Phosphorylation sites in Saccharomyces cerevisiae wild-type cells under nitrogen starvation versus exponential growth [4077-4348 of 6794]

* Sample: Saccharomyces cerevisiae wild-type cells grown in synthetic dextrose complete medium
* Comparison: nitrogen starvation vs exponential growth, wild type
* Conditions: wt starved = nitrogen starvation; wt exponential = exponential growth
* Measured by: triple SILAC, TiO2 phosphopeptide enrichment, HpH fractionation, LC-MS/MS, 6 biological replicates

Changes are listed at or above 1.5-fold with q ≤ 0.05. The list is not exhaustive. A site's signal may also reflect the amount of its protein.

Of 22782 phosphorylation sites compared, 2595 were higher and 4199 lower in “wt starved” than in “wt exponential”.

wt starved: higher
Exocyst complex component SEC8 (SEC8 T1061) [P32855]: 1.6×, 5/6 agree; Ino eighty subunit 2 (IES2 S212) [P40154]: 1.6×, 3/3 agree; BEM1-interacting protein 1 (BOI1 S729) [P38041]: 1.6×, 6/6 agree; Protein ORM2 (ORM2 S9) [Q06144]: 1.6×, 6/6 agree; mRNA 3'-end-processing protein RNA14 (RNA14 T5) [P25298]: 1.6×, 3/3 agree; Protein transport protein SEC9 (SEC9 S439) [P40357]: 1.6×, 6/6 agree; Probable ATP-dependent permease (ADP1 T713) [P25371]: 1.6×, 6/6 agree; Bile pigment transporter 1 (BPT1 T916) [P14772]: 1.6×, 2/2 agree; Probable GTPase-activating protein GYL1 (GYL1 S78) [Q04322]: 1.6×, 6/6 agree; Arrestin-related trafficking adapter 3 (ALY2 S1019) [P47029]: 1.6×, 6/6 agree; Cell division control protein KAR1 (KAR1 S216) [P11927]: 1.6×, 2/2 agree; Exocyst complex component EXO84 (EXO84 S53) [P38261]: 1.6×, 4/4 agree; Coronin-like protein (CRN1 S573) [Q06440]: 1.6×, 6/6 agree; Sporulation protein 24 (SPO24 S32) [Q3E752]: 1.6×, 5/5 agree; Eisosome protein 1 (EIS1 S775) [Q05050]: 1.6×, 6/6 agree; SWIRM domain-containing protein FUN19 (FUN19 S250) [P28003]: 1.6×, 5/5 agree; Pre-mRNA-splicing ATP-dependent RNA helicase PRP28 (PRP28 S69) [P23394]: 1.6×, 3/3 agree; Serine/threonine-protein kinase KIN2 (KIN2 S24) [P13186]: 1.6×, 6/6 agree; Epsin-4 (ENT4 S182) [Q07872]: 1.6×, 6/6 agree; Protein GZF3 (GZF3 S333) [P42944]: 1.6×, 3/3 agree; GLC7-interacting protein 2 (GIP2 S194) [P40036]: 1.6×, 6/6 agree; Putative ATP-dependent RNA helicase ECM32 (ECM32 T469) [P32644]: 1.6×, 5/5 agree; Pre-mRNA-splicing factor 8 (PRP8 T316) [P33334]: 1.6×, 5/6 agree; Uncharacterized protein YMR074C (YMR074C S126) [Q04773]: 1.6×, 6/6 agree.
Intermembrane lipid transfer protein VPS13 (VPS13 T438) [Q07878]: 1.6×, 6/6 agree; Activatory protein CHA4 (CHA4 S6) [P43634]: 1.6×, 5/5 agree; Protein HBT1 (HBT1 S768) [Q07653]: 1.6×, 2/2 agree; Phosphatidylinositol 4,5-bisphosphate-binding protein SLM1 (SLM1 S532) [P40485]: 1.6×, 4/4 agree; ABC transporter ATP-binding protein ARB1 (ARB1 S449) [P40024]: 1.6×, 3/3 agree; Actin-regulating kinase PRK1 (PRK1 S540) [P40494]: 1.6×, 5/5 agree; Protein BUR2 (BUR2 S24) [Q05949]: 1.6×, 6/6 agree; Uncharacterized RNA-binding protein YGR250C (YGR250C S588) [P53316]: 1.6×, 6/6 agree; GTPase-activating protein SAC7 (SAC7 S650) [P17121]: 1.6×, 4/4 agree; ATP-dependent 6-phosphofructokinase subunit alpha (PFK1 S77) [P16861]: 1.6×, 3/3 agree; Rho-GTPase-activating protein LRG1 (LRG1 T611) [P35688]: 1.6×, 6/6 agree; Protein CAJ1 (CAJ1 T289) [P39101]: 1.6×, 4/4 agree; Phosphoglycerate mutase 1 (GPM1 T64) [P00950]: 1.6×, 6/6 agree; DUB-associated factor 1 (DUF1 S771) [Q99247]: 1.6×, 6/6 agree; Phospho-2-dehydro-3-deoxyheptonate aldolase, tyrosine-inhibited (ARO4 S2) [P32449]: 1.6×, 6/6 agree; Phosphatidylinositol 4,5-bisphosphate-binding protein SLM2 (SLM2 S138) [P53955]: 1.6×, 6/6 agree; Protein SGT1 (SGT1 S165) [Q08446]: 1.6×, 4/4 agree; 5'-3' exoribonuclease 1 (XRN1 S1515) [P22147]: 1.6×, 2/2 agree; G protein-coupled receptor GPR1 (GPR1 S903) [Q12361]: 1.6×, 2/2 agree; Protein NUD1 (NUD1 S88) [P32336]: 1.6×, 3/3 agree; Uncharacterized protein JIP4 (JIP4 T573) [Q03361]: 1.6×, 3/3 agree; Morphogenesis-related protein MSB1 (MSB1 S851) [P21339]: 1.6×, 6/6 agree; Spindle pole body component SPC42 (SPC42 S213) [P36094]: 1.6×, 6/6 agree; Eukaryotic translation initiation factor eIF-1 (SUI1 T15) [P32911]: 1.6×, 3/3 agree.
GTPase-activating protein GYP5 (GYP5 S802) [Q12344]: 1.6×, 6/6 agree; Vacuolar-sorting protein SNF7 (SNF7 S119) [P39929]: 1.6×, 6/6 agree; GLC7-interacting protein 3 (GIP3 S56) [Q03016]: 1.6×, 4/4 agree; Kelch repeat-containing protein 2 (KEL2 S475 and/or S478) [P50090]: 1.6×, 5/5 agree; Nuclear protein STH1/NPS1 (STH1 S38) [P32597]: 1.6×, 5/6 agree; Mediator of RNA polymerase II transcription subunit 15 (GAL11 T820) [P19659]: 1.6×, 6/6 agree; Nucleus-vacuole junction protein 2 (NVJ2 S716) [Q06833]: 1.6×, 3/3 agree; Chromatin structure-remodeling complex subunit RSC2 (RSC2 T249) [Q06488]: 1.6×, 5/6 agree; G1-specific transcriptional repressor WHI5 (WHI5 S59) [Q12416]: 1.6×, 6/6 agree; Autophagy-related protein 13 (ATG13 S656) [Q06628]: 1.6×, 6/6 agree; Rab guanine nucleotide exchange factor SEC2 (SEC2 S515) [P17065]: 1.6×, 6/6 agree; Protein INO4 (INO4 S118) [P13902]: 1.6×, 2/2 agree; Vacuolar basic amino acid transporter VSB1 (VSB1 S100) [P53273]: 1.6×, 6/6 agree; Rho1 guanine nucleotide exchange factor TUS1 (TUS1 S126) [Q06412]: 1.6×, 6/6 agree; Suppressor protein STM1 (STM1 T191) [P39015]: 1.6×, 6/6 agree; UPF0357 protein YCL012C (YCL012C S74) [Q8J0M4]: 1.6×, 6/6 agree; Increased copper sensitivity protein 2 (ICS2 S172) [P38284]: 1.6×, 6/6 agree; Protein HBT1 (HBT1 S993) [Q07653]: 1.6×, 3/3 agree; Membrane-anchored lipid-binding protein LAM4 (LAM4 T109) [P38800]: 1.6×, 6/6 agree; Serine/threonine-protein kinase STE20 (STE20 S547) [Q03497]: 1.6×, 6/6 agree; Negative regulator of sporulation PMD1 (PMD1 S1309) [P32634]: 1.6×, 6/6 agree; Carbon catabolite-derepressing protein kinase (SNF1 S214) [P06782]: 1.6×, 5/5 agree; DNA replication licensing factor MCM4 (MCM4 S69) [P30665]: 1.6×, 6/6 agree; Cruciform DNA-recognizing protein 1 (CRP1 S440) [P38845]: 1.6×, 6/6 agree.
Serine/threonine-protein kinase HAL5 (HAL5 S336) [P38970]: 1.6×, 6/6 agree; SAGA complex subunit SPT8 (SPT8 S108) [P38915]: 1.6×, 6/6 agree; Serine/threonine-protein kinase STE20 (STE20 T546) [Q03497]: 1.6×, 6/6 agree; Probable serine/threonine-protein kinase KKQ8 (KKQ8 S33) [P36004]: 1.6×, 5/6 agree; Phosphatase PSR1 (PSR1 S54) [Q07800]: 1.6×, 6/6 agree; Uncharacterized protein YGR130C (YGR130C S803) [P53278]: 1.6×, 6/6 agree; 12 kDa heat shock protein (HSP12 S21) [P22943]: 1.6×, 6/6 agree; OTU domain-containing protein 2 (OTU2 S96) [P38747]: 1.6×, 5/5 agree; Synaptobrevin homolog 2 (SNC2 S69) [P33328]: 1.6×, 6/6 agree; Cell wall integrity and stress response component 4 (WSC4 S514) [P38739]: 1.6×, 2/2 agree; Regulatory protein SIR4 (SIR4 T722) [P11978]: 1.6×, 2/2 agree; 1-phosphatidylinositol 3-phosphate 5-kinase FAB1 (FAB1 S186) [P34756]: 1.6×, 6/6 agree; Protein SBE2 (SBE2 S60) [P42223]: 1.6×, 4/4 agree; Eukaryotic translation initiation factor 2 subunit beta (SUI3 S92) [P09064]: 1.6×, 6/6 agree; Suppressor protein STM1 (STM1 S229) [P39015]: 1.6×, 6/6 agree; UTP--glucose-1-phosphate uridylyltransferase (UGP1 S37) [P32861]: 1.6×, 6/6 agree; Uncharacterized protein YKL018C-A (YKL018C-A S89) [Q3E7A7]: 1.6×, 6/6 agree; Regulatory protein MIG1 (MIG1 S129) [P27705]: 1.6×, 2/2 agree; Uncharacterized protein YMR124W (YMR124W S425) [P39523]: 1.6×, 4/4 agree; Uncharacterized protein JIP4 (JIP4 S86) [Q03361]: 1.6×, 6/6 agree; IML2-like protein YKR018C (YKR018C T193) [P36114]: 1.6×, 6/6 agree; Homeostatic regulator of DAG (CRM2 T96) [Q12275]: 1.6×, 6/6 agree; Zinc finger protein MSN2 (MSN2 S201) [P33748]: 1.6×, 6/6 agree; ATP-dependent RNA helicase DHH1 (DHH1 T10) [P39517]: 1.6×, 4/4 agree.
Protein YPR117W (HOB2 S2292) [Q06116]: 1.6×, 6/6 agree; Eukaryotic translation initiation factor 2 subunit beta (SUI3 S118) [P09064]: 1.6×, 5/5 agree; Sorting nexin-41 (SNX41 S503) [Q04053]: 1.6×, 3/3 agree; Retrograde regulation protein 3 (RTG3 T150) [P38165]: 1.6×, 6/6 agree; Vacuolar protein sorting-associated protein 72 (VPS72 S198) [Q03388]: 1.6×, 5/5 agree; Serine/threonine-protein kinase KIN4 (KIN4 S384) [Q01919]: 1.6×, 6/6 agree; ATP-dependent helicase FUN30 (FUN30 S4) [P31380]: 1.6×, 6/6 agree; Eisosome protein 1 (EIS1 S133) [Q05050]: 1.6×, 6/6 agree; HMG2-induced ER-remodeling protein 1 (HER1 S1204) [Q12276]: 1.6×, 6/6 agree; Rho-GTPase-activating protein RGD3 (RGD3 T760) [P38870]: 1.6×, 3/3 agree; Sister chromatid cohesion protein 1 (MCD1 S276) [Q12158]: 1.6×, 2/2 agree; Protein FYV8 (FYV8 S243) [P46949]: 1.6×, 2/2 agree; Proteasome subunit beta type-7 (PRE4 S196) [P30657]: 1.6×, 3/3 agree; Paxillin-like protein 1 (PXL1 S193) [P36166]: 1.6×, 6/6 agree; G1-specific transcription factors activator MSA1 (MSA1 S268) [Q08471]: 1.6×, 6/6 agree; Ergosteryl-beta-glucosidase (EGH1 T594) [P40566]: 1.6×, 6/6 agree; Signal transduction protein MDG1 (MDG1 S288) [P53885]: 1.6×, 5/6 agree; RING finger protein PSH1 (PSH1 S357) [Q12161]: 1.6×, 2/2 agree; Small ribosomal subunit protein uS10 (RPS20 S38) [P38701]: 1.6×, 6/6 agree; tRNA (carboxymethyluridine(34)-5-O)-methyltransferase (TRM9 S219) [P49957]: 1.6×, 6/6 agree; Nutrient and stress factor 1 (USV1 S177) [Q12132]: 1.6×, 6/6 agree; Protein VHS2 (VHS2 S354 and/or S355) [P40463]: 1.6×, 4/4 agree; Probable serine/threonine-protein kinase KKQ8 (KKQ8 S81) [P36004]: 1.6×, 6/6 agree; Axial budding pattern protein 2 (AXL2 T732) [P38928]: 1.6×, 6/6 agree.
Serine/threonine-protein kinase HAL5 (HAL5 S280) [P38970]: 1.6×, 6/6 agree; Ubiquitin-like-specific protease 2 (ULP2 S917) [P40537]: 1.6×, 6/6 agree; Uncharacterized protein YER079W (YER079W S10) [P40052]: 1.6×, 6/6 agree; Protein DOS2 (DOS2 S38) [P54858]: 1.6×, 6/6 agree; Serine/threonine-protein phosphatase PP-Z2 (PPZ2 S43) [P33329]: 1.6×, 6/6 agree; Probable serine/threonine-protein kinase KKQ8 (KKQ8 S66) [P36004]: 1.6×, 2/2 agree; Nucleolar protein NET1 (NET1 S228) [P47035]: 1.6×, 4/4 agree; Actin-related protein 5 (ARP5 S7) [P53946]: 1.6×, 6/6 agree; Negative regulator of RAS-cAMP pathway (MKS1 S554) [P34072]: 1.6×, 6/6 agree; CDP-diacylglycerol--serine O-phosphatidyltransferase (CHO1 T54) [P08456]: 1.6×, 4/4 agree; Protein NUD1 (NUD1 S171) [P32336]: 1.6×, 2/2 agree; IML2-like protein YKR018C (YKR018C S185) [P36114]: 1.6×, 6/6 agree; CUE domain-containing protein CUE4 (CUE4 S48) [Q04201]: 1.6×, 6/6 agree; GTPase-activating protein BEM3 (BEM3 S272) [P32873]: 1.6×, 6/6 agree; Uncharacterized protein YNL165W (YNL165W S6) [P53891]: 1.6×, 3/3 agree; Probable serine/threonine-protein kinase KKQ8 (KKQ8 S241) [P36004]: 1.6×, 5/5 agree.

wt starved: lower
Adenylyl cyclase-associated protein (SRV2 S342) [P17555]: 2.1×, 5/5 agree; Spindle pole component BBP1 (BBP1 T80) [Q12365]: 2.1×, 5/5 agree; Axial budding pattern protein 2 (AXL2 S612) [P38928]: 2.1×, 5/5 agree; Serine/threonine-protein kinase RIM15 (RIM15 S547) [P43565]: 2.1×, 6/6 agree; Serine/threonine-protein kinase GIN4 (GIN4 S822) [Q12263]: 2.1×, 6/6 agree; Negative regulator of sporulation MDS3 (MDS3 S904) [P53094]: 2.1×, 6/6 agree; Target of rapamycin complex 2 subunit TSC11 (TSC11 S36) [P40061]: 2.1×, 6/6 agree; Paxillin-like protein 1 (PXL1 T44) [P36166]: 2.1×, 4/4 agree.
Mitochondrial import inner membrane translocase subunit TIM10 (TIM10 S50) [P87108]: 2.1×, 5/5 agree; Serine/threonine-protein kinase PTK2/STK2 (PTK2 S722) [P47116]: 2.1×, 6/6 agree; SNF1-activating kinase 1 (SAK1 S1005) [P38990]: 2.1×, 3/3 agree; Forkhead transcription factor HCM1 (HCM1 S66) [P25364]: 2.1×, 3/3 agree; DNA repair protein RAD9 (RAD9 T50) [P14737]: 2.1×, 6/6 agree; Increased rDNA silencing protein 4 (IRS4 S168) [P36115]: 2.1×, 2/2 agree; Protein ZDS1 (ZDS1 S311) [P50111]: 2.1×, 6/6 agree; D-3-phosphoglycerate dehydrogenase 2 (SER33 S33) [P40510]: 2.1×, 6/6 agree.
Anaphase spindle elongation protein (ASE1 T55) [P50275]: 2.1×, 6/6 agree; Manganese resistance protein MNR2 (MNR2 T628) [P35724]: 2.1×, 2/2 agree; Membrane-anchored lipid-binding protein LAM5 (LAM5 S99) [P43560]: 2.1×, 6/6 agree; COPII coat assembly protein SEC16 (SEC16 S678) [P48415]: 2.1×, 6/6 agree; Serine/threonine-protein kinase Haspin homolog ALK2 (ALK2 S93) [P32789]: 2.1×, 5/5 agree; ADP-ribosylation factor GTPase-activating protein effector protein 2 (AGE2 S183) [P40529]: 2.1×, 6/6 agree; Nucleolar protein NET1 (NET1 S269) [P47035]: 2.1×, 3/3 agree; Protein HPH1 (FRT1 S170) [Q99332]: 2.1×, 4/4 agree.
Mitotic check point protein BFA1 (BFA1 T340) [P47113]: 2.1×, 5/5 agree; Regulatory protein SWI6 (SWI6 S170) [P09959]: 2.1×, 6/6 agree; DnaJ homolog 1, mitochondrial (MDJ1 T73) [P35191]: 2.1×, 2/2 agree; PAB1-binding protein 1 (PBP1 S451) [P53297]: 2.1×, 4/4 agree; General negative regulator of transcription subunit 3 (NOT3 T369) [P06102]: 2.1×, 2/2 agree; Transcription factor NRM1 (NRM1 T163) [P53718]: 2.1×, 4/4 agree; Manganese resistance protein MNR2 (MNR2 S373) [P35724]: 2.1×, 6/6 agree; Serine/threonine-protein kinase PRR1 (PRR1 S6) [P28708]: 2.1×, 4/5 agree.
Polyamine transporter 2 (TPO2 T109) [P53283]: 2.1×, 6/6 agree; Rho-GTPase-activating protein RGD3 (RGD3 T763) [P38870]: 2.1×, 6/6 agree; Cell cycle serine/threonine-protein kinase CDC5/MSD2 (CDC5 T23) [P32562]: 2.1×, 6/6 agree; Transcriptional regulatory protein ASH1 (ASH1 S487) [P34233]: 2.1×, 2/2 agree; Sporulation protein RMD8 (RMD8 S108) [P43620]: 2.1×, 2/2 agree; Serine/threonine-protein kinase/endoribonuclease IRE1 (IRE1 S850) [P32361]: 2.1×, 6/6 agree; Protein PET10 (PET10 S179) [P36139]: 2.1×, 4/4 agree; RNA-binding protein PIN4 (PIN4 S466) [P34217]: 2.1×, 6/6 agree.
Probable serine/threonine-protein kinase HSL1 (HSL1 S141) [P34244]: 2.1×, 4/4 agree; Nuclear GTP-binding protein NUG1 (NUG1 S470) [P40010]: 2.1×, 6/6 agree; Uncharacterized protein YJR098C (YJR098C T51) [P47139]: 2.1×, 6/6 agree; Serine/threonine-protein kinase BCK1/SLK1/SSP31 (BCK1 S348) [Q01389]: 2.1×, 6/6 agree; Transcriptional factor SWI5 (SWI5 T323) [P08153]: 2.1×, 6/6 agree; Stress response protein NST1 (NST1 S960) [P53935]: 2.1×, 6/6 agree; Guanine-nucleotide exchange factor YEL1 (YEL1 S417) [P34225]: 2.1×, 6/6 agree; Protein PLM2 (PLM2 S384) [Q04383]: 2.1×, 6/6 agree.
Regulatory protein SWI6 (SWI6 T169) [P09959]: 2.1×, 6/6 agree; DER1-like family member protein 1 (DFM1 T293) [Q12743]: 2.1×, 3/3 agree; Bypass of stop codon protein 6 (BSC6 S283) [Q08280]: 2.1×, 6/6 agree; Protein MEH1 (MEH1 S117) [Q02205]: 2.1×, 6/6 agree; GTPase-activating protein BEM2/IPL2 (BEM2 S1810) [P39960]: 2.1×, 2/2 agree; Conserved oligomeric Golgi complex subunit 6 (COG6 S229) [P53959]: 2.1×, 4/4 agree; Myosin-1 (MYO1 S1171) [P08964]: 2.1×, 3/3 agree; Probable serine/threonine-protein kinase IKS1 (IKS1 S10) [P47042]: 2.1×, 4/4 agree.
Probable serine/threonine-protein kinase HSL1 (HSL1 T1295) [P34244]: 2.1×, 2/2 agree; Regulatory protein MIG2 (MIG2 S210) [P53035]: 2.1×, 6/6 agree; U3 small nucleolar RNA-associated protein 16 (BUD21 S65) [Q08492]: 2.1×, 4/4 agree; Nucleoporin NSP1 (NSP1 T5) [P14907]: 2.1×, 6/6 agree; Activator of SKN7 protein 10 (ASK10 T1017) [P48361]: 2.1×, 5/6 agree; Oxysterol-binding protein homolog 1 (SWH1 S500) [P35845]: 2.1×, 6/6 agree; Silent chromatin protein ESC1 (ESC1 S1339) [Q03661]: 2.1×, 6/6 agree; Sphingoid long chain base kinase 5 (LCB5 S199) [Q06147]: 2.1×, 6/6 agree.
Protein GZF3 (GZF3 S84) [P42944]: 2.1×, 4/4 agree; Flavin carrier protein 1 (FLC1 S674) [Q08967]: 2.1×, 3/3 agree; Myosin-1 (MYO1 S1362) [P08964]: 2.1×, 6/6 agree; Serine/threonine-protein kinase KSP1 (KSP1 S827) [P38691]: 2.1×, 6/6 agree; Something about silencing protein 10 (SAS10 S485) [Q12136]: 2.1×, 6/6 agree; Bud site selection protein 4 (BUD4 S284) [P47136]: 2.1×, 2/2 agree; Origin recognition complex subunit 2 (ORC2 T219) [P32833]: 2.1×, 6/6 agree; Assembly factor CBP4 (CBP4 S85) [P37267]: 2.1×, 3/3 agree.
GTPase-interacting component 2 (GIC2 S223) [Q06648]: 2.1×, 3/3 agree; Autophagy-related protein 20 (ATG20 S145) [Q07528]: 2.1×, 6/6 agree; Obg-like ATPase 1 (OLA1 S119) [P38219]: 2.1×, 3/3 agree; Eukaryotic translation initiation factor 2 subunit beta (SUI3 S91) [P09064]: 2.1×, 5/5 agree; Serine/threonine-protein kinase RIO2 (RIO2 S134) [P40160]: 2.1×, 3/3 agree; tRNA-dihydrouridine(47) synthase [NAD(P)(+)] (DUS3 T237) [Q06053]: 2.1×, 6/6 agree; Heat shock transcription factor (HSF1 S111) [P10961]: 2.1×, 2/2 agree; Transcriptional factor SWI5 (SWI5 S664) [P08153]: 2.1×, 6/6 agree.
Mediator of RNA polymerase II transcription subunit 15 (GAL11 S810) [P19659]: 2.1×, 6/6 agree; Chitin synthase 3 (CHS3 S22) [P29465]: 2.1×, 5/5 agree; Transcriptional regulatory protein DOT6 (DOT6 S297) [P40059]: 2.1×, 6/6 agree; AP-2 complex subunit alpha (APL3 T6) [P38065]: 2.1×, 5/5 agree; 3-isopropylmalate dehydratase (LEU1 T345) [P07264]: 2.1×, 2/2 agree; Inheritance of peroxisomes protein 2 (INP2 S519) [Q03824]: 2.1×, 4/4 agree; Acetolactate synthase catalytic subunit, mitochondrial (ILV2 S47) [P07342]: 2.1×, 6/6 agree; Small ribosomal subunit protein eS1B (RPS1B T254) [P23248]: 2.1×, 6/6 agree.
Nucleolar protein NET1 (NET1 S840) [P47035]: 2.1×, 5/5 agree; Glucokinase-1 (GLK1 S2) [P17709]: 2.1×, 6/6 agree; WD repeat-containing protein YPL247C (YPL247C S206) [Q12523]: 2.1×, 2/2 agree; CCR4-NOT transcriptional complex subunit CAF120 (CAF120 S881) [P53836]: 2.1×, 6/6 agree; Protein PSP1 (PSP1 S34) [P50896]: 2.1×, 6/6 agree; Target of rapamycin complex 1 subunit TCO89 (TCO89 S287) [Q08921]: 2.1×, 4/4 agree; Tyrosine-protein phosphatase MSG5 (MSG5 S101) [P38590]: 2.1×, 2/2 agree; Down-regulator of invasive growth 1 (DIG1 S15) [Q03063]: 2.1×, 6/6 agree.
Altered inheritance of mitochondria protein 44 (AIM44 S415) [Q99299]: 2.1×, 6/6 agree; Guanine nucleotide exchange factor LTE1 (LTE1 S854) [P07866]: 2.1×, 6/6 agree; Histone promoter control protein 2 (HPC2 S308) [Q01448]: 2.1×, 3/3 agree; Probable serine/threonine-protein kinase KCC4 (KCC4 T407) [P25389]: 2.1×, 6/6 agree; Protein PAL1 (PAL1 T218) [Q05518]: 2.1×, 2/2 agree; Serine/threonine-protein kinase PTK2/STK2 (PTK2 S630) [P47116]: 2.1×, 6/6 agree; GTPase-activating protein GYP1 (GYP1 S200) [Q08484]: 2.1×, 6/6 agree; DNA repair protein RAD9 (RAD9 S18) [P14737]: 2.1×, 4/4 agree.
Spindle pole body component 110 (SPC110 T64) [P32380]: 2.1×, 2/2 agree; DNA replication ATP-dependent helicase/nuclease DNA2 (DNA2 S107) [P38859]: 2.1×, 5/5 agree; Vacuolar cation-chloride cotransporter 1 (VHC1 S951) [P38329]: 2.1×, 5/5 agree; Glycolytic genes transcriptional activator GCR2 (GCR2 S348) [Q01722]: 2.1×, 2/2 agree; WD repeat-containing protein YMR102C (YMR102C S528) [Q03177]: 2.1×, 6/6 agree; Protein ECM25 (ECM25 S438) [P32525]: 2.1×, 4/4 agree; Paxillin-like protein 1 (PXL1 S50) [P36166]: 2.1×, 6/6 agree; Zinc finger protein RME1 (RME1 S2) [P32338]: 2.1×, 6/6 agree.
ATP-dependent helicase FUN30 (FUN30 S98) [P31380]: 2.1×, 5/5 agree; Transcriptional regulatory protein DOT6 (DOT6 S517) [P40059]: 2.1×, 5/5 agree; Uncharacterized protein YGR130C (YGR130C T342) [P53278]: 2.1×, 5/5 agree; RNA cytidine acetyltransferase (KRE33 S989) [P53914]: 2.1×, 6/6 agree; mRNA-capping enzyme subunit beta (CET1 S144) [O13297]: 2.1×, 6/6 agree; Separin (ESP1 T1034) [Q03018]: 2.1×, 5/5 agree; SNF1-activating kinase 1 (SAK1 S754) [P38990]: 2.1×, 6/6 agree; Maintenance of telomere capping protein 5 (MTC5 S414) [Q03897]: 2.1×, 6/6 agree.
Protein SOK2 (SOK2 S661) [P53438]: 2.1×, 3/3 agree; Sporulation-specific protein 12 (SPO12 S78) [P17123]: 2.1×, 3/3 agree; E3 ubiquitin-protein ligase DMA2 (DMA2 T46) [P53924]: 2.1×, 4/4 agree; General negative regulator of transcription subunit 3 (NOT3 S657) [P06102]: 2.1×, 2/2 agree; Serine/threonine-protein kinase SKY1 (SKY1 S334) [Q03656]: 2.1×, 6/6 agree; EST/SMG-like protein 1 (ESL1 T109) [P40456]: 2.1×, 6/6 agree; GTPase-activating protein BEM2/IPL2 (BEM2 T1038) [P39960]: 2.1×, 6/6 agree; Epsin-3 (ENT3 T228) [P47160]: 2.1×, 2/2 agree.
Serine/threonine protein kinase KIN1 (KIN1 S846 and/or S849) [P13185]: 2.1×, 6/6 agree; Nuclear mRNA export protein SAC3 (SAC3 S1101) [P46674]: 2.1×, 2/2 agree; Thiosulfate sulfurtransferase RDL2, mitochondrial (RDL2 S17) [Q08742]: 2.1×, 6/6 agree; Protein GDS1 (GDS1 S231) [P41913]: 2.1×, 6/6 agree; Hexaprenyl pyrophosphate synthase, mitochondrial (COQ1 S282) [P18900]: 2.1×, 5/5 agree; Ammonia transport outward protein 3 (ATO3 S4) [Q12359]: 2.1×, 6/6 agree; Protein MLP1 (MLP1 S1703) [Q02455]: 2.1×, 4/4 agree; Uncharacterized protein YOL036W (YOL036W S481) [Q08206]: 2.1×, 6/6 agree.